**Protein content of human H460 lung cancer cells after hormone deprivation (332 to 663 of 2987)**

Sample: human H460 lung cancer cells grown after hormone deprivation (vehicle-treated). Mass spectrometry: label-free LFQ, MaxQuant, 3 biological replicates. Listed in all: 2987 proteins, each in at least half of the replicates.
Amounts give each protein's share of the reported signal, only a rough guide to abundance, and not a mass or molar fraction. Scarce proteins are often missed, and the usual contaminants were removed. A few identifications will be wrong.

Rank	Symbol	Share (ppm)	Found in
332	ACTN1	620	3/3
333	AK2	610	3/3
334	RPL13A	610	3/3
335	PSMB2	610	3/3
336	RPS9	600	3/3
337	RBM3	600	3/3
338	HYOU1	600	3/3
339	PSMB5	600	3/3
340	TAF15	600	3/3
341	HSP90AB2P	600	2/3
342	CLTA	600	3/3
343	PCNP	600	3/3
344	CTSC	590	3/3
345	RPL36	590	3/3
346	G3BP2	590	3/3
347	CCT5	590	3/3
348	RPL36AL/RPL36A	590	2/3
349	PGD	590	3/3
350	NOP58	590	3/3
351	SNRPD2	590	3/3
352	NACA	580	3/3
353	ATP5PF	580	3/3
354	MIF	580	3/3
355	RRBP1	580	3/3
356	CCT3	580	3/3
357	HNRNPH2	580	3/3
358	SEC61B	580	3/3
359	SRSF10	580	3/3
360	EZR	580	3/3
361	ALDH3A1	570	3/3
362	PEBP1	570	3/3
363	NDUFAB1	570	2/3
364	TCP1	570	3/3
365	NME1	570	3/3
366	TIMM13	560	3/3
367	SUMO1	560	3/3
368	TIMM9	560	3/3
369	RBBP7	560	3/3
370	RBM8A	560	3/3
371	CSRP1	560	3/3
372	RPL26	550	3/3
373	HSD17B10	550	3/3
374	FASN	550	3/3
375	PPA1	540	3/3
376	SF1	540	3/3
377	UQCRC2	540	3/3
378	BCCIP	540	3/3
379	FKBP3	540	3/3
380	U2AF1	540	3/3
381	RAD23B	540	3/3
382	WARS1	540	3/3
383	SF3B2	540	3/3
384	HSPA4	530	3/3
385	NAP1L1	530	3/3
386	RPN2	530	3/3
387	RPS16	530	3/3
388	CCT4	530	3/3
389	ETFA	530	3/3
390	FBL	530	3/3
391	CDH11	530	3/3
392	CCT8	530	3/3
393	EIF3C/EIF3CL	530	3/3
394	CCT6A	530	3/3
395	LYAR	530	3/3
396	ELAVL1	520	3/3
397	CDK12	520	3/3
398	RPN1	520	3/3
399	SSR1	520	3/3
400	RCC1	520	3/3
401	PROCR	510	3/3
402	HNRNPDL	510	3/3
403	VAPA	510	3/3
404	GPI	510	3/3
405	SRP14	510	3/3
406	CTSZ	510	3/3
407	HNRNPH3	510	3/3
408	ATP5PB	510	3/3
409	BCAT2	510	3/3
410	H1-10	500	3/3
411	SLC16A3	500	3/3
412	AKR1C2	500	3/3
413	CLIC1	500	3/3
414	UQCRH	500	3/3
415	SNRPF	490	3/3
416	LETM1	490	3/3
417	LASP1	490	3/3
418	HEXIM1	480	3/3
419	COX6B1	480	3/3
420	GRPEL1	480	3/3
421	CD55	480	3/3
422	PSMD4	480	3/3
423	TPR	480	3/3
424	GSR	480	3/3
425	PPM1G	480	3/3
426	DDX3X	480	3/3
427	SERPINH1	480	3/3
428	EPRS1	480	3/3
429	PSMD2	470	3/3
430	NOP16	470	3/3
431	ADRM1	470	3/3
432	KGD4	470	3/3
433	LUC7L2	470	3/3
434	ATP1A1	470	3/3
435	HADHA	470	3/3
436	ILF2	470	3/3
437	ALDH18A1	470	3/3
438	RPL32	470	3/3
439	KTN1	460	3/3
440	TMED10	460	3/3
441	LRRFIP1	460	3/3
442	PLEC	460	3/3
443	CAVIN2	460	3/3
444	NUTF2	460	3/3
445	TMED9	460	3/3
446	IDH3A	460	3/3
447	RAB1B	460	3/3
448	RPS10/RPS10P5	460	3/3
449	TBCA	460	3/3
450	S100A4	460	3/3
451	HNRNPR	450	3/3
452	RALY	450	3/3
453	PSMA1	450	3/3
454	SNRPA	450	3/3
455	BCLAF1	450	3/3
456	ETFB	450	3/3
457	TXNDC12	450	3/3
458	SND1	450	3/3
459	ATP2A2	450	3/3
460	BAG2	440	3/3
461	RPL18A	440	3/3
462	NOP56	440	3/3
463	FABP5	440	3/3
464	EBNA1BP2	440	3/3
465	RPL35A	440	3/3
466	U2AF2	440	3/3
467	MTDH	440	3/3
468	CAV1	440	3/3
469	SRXN1	440	3/3
470	THRAP3	430	3/3
471	UQCRC1	430	3/3
472	MKI67	430	3/3
473	BRIX1	430	3/3
474	HMGB2	430	3/3
475	SNRNP70	430	3/3
476	DUT	430	3/3
477	SRSF6	430	3/3
478	NHP2	430	3/3
479	SF3A1	430	3/3
480	ANXA5	430	3/3
481	EBP	420	3/3
482	SF3B1	420	3/3
483	SNRPD3	420	3/3
484	PYGB	420	3/3
485	MT-CO2	420	3/3
486	FN1	420	3/3
487	AKR1D1	420	3/3
488	TRA2B	420	3/3
489	NDUFA7	420	3/3
490	LMAN1	420	3/3
491	FKBP10	410	3/3
492	ARF1/ARF3	410	3/3
493	AHSA1	410	3/3
494	TMEM33	410	3/3
495	PSMC6	410	3/3
496	CCT7	410	3/3
497	RANBP1	410	3/3
498	TOP1	410	3/3
499	EDF1	400	3/3
500	EIF3I	400	3/3
501	FEN1	400	3/3
502	CSTF2	400	3/3
503	TCERG1	400	3/3
504	PRPF19	400	3/3
505	RAB6A	400	2/3
506	DOCK10	400	3/3
507	PSMB7	400	3/3
508	PMPCA	400	3/3
509	JPT1	400	3/3
510	SLC29A1	400	2/3
511	SNRPE	400	3/3
512	RBM14	400	3/3
513	SLC7A5	400	3/3
514	FKBP11	390	3/3
515	CAPZB	390	3/3
516	GOLGA4	390	3/3
517	RPS24	390	3/3
518	ATP5F1C	390	3/3
519	GNB1	390	3/3
520	APMAP	390	3/3
521	UBE2L3	380	3/3
522	UBQLN1	380	3/3
523	IFITM3	380	3/3
524	IMPDH2	380	3/3
525	NUCB1	380	3/3
526	RBM25	380	3/3
527	FKBP4	380	3/3
528	AIFM1	380	3/3
529	RPL24	380	3/3
530	NOP2	380	3/3
531	CHTOP	380	3/3
532	SEC13	380	3/3
533	TNPO1	380	3/3
534	RUVBL2	370	3/3
535	MAT2A	370	3/3
536	COA6	370	3/3
537	PSME1	370	3/3
538	MCAM	370	3/3
539	CD44	370	3/3
540	STOML2	370	3/3
541	PSMA7	370	3/3
542	MAP4	370	3/3
543	CHP1	370	3/3
544	TCOF1	370	3/3
545	CERS2	370	3/3
546	SSR4	370	3/3
547	ACLY	370	3/3
548	RNF40	370	2/3
549	RPL34	360	2/3
550	PSME3	360	3/3
551	PABPN1	360	3/3
552	CAST	360	3/3
553	ARHGDIA	360	3/3
554	LMAN2	360	3/3
555	ERP44	360	3/3
556	PSMA3	360	3/3
557	PPP2R1A	360	3/3
558	NUDC	360	3/3
559	SCAMP3	360	3/3
560	TUBB3	360	3/3
561	SNRPD1	360	3/3
562	SNRNP200	360	3/3
563	ACADVL	360	3/3
564	IDH1	350	3/3
565	BUB3	350	3/3
566	NDUFA8	350	3/3
567	JUP	350	3/3
568	RSL1D1	350	3/3
569	DDX46	350	3/3
570	DLST	350	3/3
571	PSMB4	350	3/3
572	PRKDC	350	3/3
573	DAZAP1	350	3/3
574	DDRGK1	350	3/3
575	PABPC4	350	3/3
576	ELOB	350	3/3
577	MCM7	350	3/3
578	EIF5	350	3/3
579	PSMB6	350	3/3
580	MYL12B/MYL12A	350	3/3
581	ITGB1	340	3/3
582	FAM136A	340	3/3
583	SSRP1	340	3/3
584	DNAJB11	340	3/3
585	DDX1	340	3/3
586	ECHS1	340	3/3
587	RTCB	340	3/3
588	RAB7A	340	3/3
589	CISD2	340	3/3
590	HSPH1	340	3/3
591	SCCPDH	340	3/3
592	ST13/ST13P5/ST13P4	340	3/3
593	PSMD11	340	3/3
594	SQSTM1	340	3/3
595	EIF4G1	340	3/3
596	SRRT	340	3/3
597	PFDN2	330	3/3
598	GRIPAP1	330	3/3
599	IARS2	330	3/3
600	PSMC1	330	3/3
601	MTHFD2	330	3/3
602	GPD2	330	3/3
603	SAFB	330	3/3
604	SLC2A1	330	3/3
605	SEPTIN9	330	3/3
606	DDX39A	330	3/3
607	CYB5B	330	3/3
608	SOD2	330	3/3
609	HMGB3	330	3/3
610	CTNNA1	320	3/3
611	NUMA1	320	3/3
612	MIX23	320	3/3
613	VAPB	320	3/3
614	TOMM70	320	3/3
615	CACYBP	320	3/3
616	ATP5ME	320	3/3
617	PSMA6	320	3/3
618	HDAC1	320	3/3
619	NDUFB10	320	3/3
620	DEK	320	3/3
621	TFAM	320	3/3
622	LARP1	320	3/3
623	PES1	320	3/3
624	MCM4	320	3/3
625	PRPS1	320	3/3
626	CLTB	310	3/3
627	RAB5C	310	3/3
628	BLVRB	310	3/3
629	RPL22L1	310	3/3
630	ACAT1	310	3/3
631	ZC3H15	310	3/3
632	STRAP	310	3/3
633	LONP1	310	3/3
634	HDLBP	310	3/3
635	UBE2N/UBE2NL	310	3/3
636	VDAC3	310	3/3
637	MRPL13	310	3/3
638	NDUFS3	310	3/3
639	BUD23	310	3/3
640	PYCR1	310	3/3
641	DPYSL2	310	3/3
642	ALCAM	310	3/3
643	MPHOSPH10	310	3/3
644	PSMB1	310	3/3
645	RBM39	300	3/3
646	GLRX3	300	3/3
647	SDF2L1	300	3/3
648	AGPS	300	3/3
649	TOMM22	300	3/3
650	PLIN3	300	3/3
651	SUPT16H	300	3/3
652	GNB2	300	3/3
653	EIF3J	300	3/3
654	PPP1CC	300	3/3
655	CDC42	300	3/3
656	RAP1B/RAP1BL	300	3/3
657	GLUD1/GLUD2	300	3/3
658	CAND1	300	3/3
659	DARS1	300	3/3
660	EMG1	300	3/3
661	PDAP1	300	3/3
662	LSM5	300	3/3
663	PNN	300	3/3